**Danio rerio gnb2l1, Small ribosomal subunit protein RACK1**

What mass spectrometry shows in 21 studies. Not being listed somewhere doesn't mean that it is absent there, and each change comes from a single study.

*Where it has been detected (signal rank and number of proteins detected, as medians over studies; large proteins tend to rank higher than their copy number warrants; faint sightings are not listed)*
- PAC2 cells  rank 46 of 6400 (1 study)
- larva  rank 71 of 1300 (3 studies, 33 to 150)
- endothelial cells  rank 90 of 2000 (1 study)
- embryo  rank 130 of 3800 (3 studies, 89 to 200)
- retina  rank 88 of 1300 (1 study)
- liver  rank 160 of 3000 (2 studies, 120 to 190)
- larval trunk  rank 280 of 5700 (1 study)
- testis  rank 120 of 1100 (1 study)
- atrium  rank 340 of 5300 (1 study)
- ventricle  rank 380 of 5000 (1 study)
- eye  rank 300 of 1700 (2 studies)
- brain  rank 220 of 800 (1 study)
- heart  rank 280 of 1200 (1 study)
- sperm  rank 650 of 4700 (1 study)
- heart atrium  rank 510 of 830 (1 study)
- gastrointestinal tract  rank 1200 of 1700 (1 study)

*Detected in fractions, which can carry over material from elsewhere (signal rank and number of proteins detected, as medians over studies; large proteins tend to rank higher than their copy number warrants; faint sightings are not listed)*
- lens, cortex  rank 120 of 1600 (1 study)
- lens, nucleus  rank 170 of 1500 (1 study)